NADH-ubiquinone oxidoreductase chain 2 (MT-ND2), Bos taurus

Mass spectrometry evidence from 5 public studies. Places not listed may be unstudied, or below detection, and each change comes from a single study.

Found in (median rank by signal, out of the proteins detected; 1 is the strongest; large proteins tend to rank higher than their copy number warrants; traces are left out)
  sperm — #1200 of 2500 (1 study)
  granulosa cells — #1800 of 4100 (1 study)
  kidney — #2600 of 5200 (1 study)
  arcuate nucleus — #2500 of 4300 (1 study)

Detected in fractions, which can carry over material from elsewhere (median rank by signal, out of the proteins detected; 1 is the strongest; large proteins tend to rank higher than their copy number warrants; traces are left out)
  heart, mitochondria — #110 of 3500 (1 study)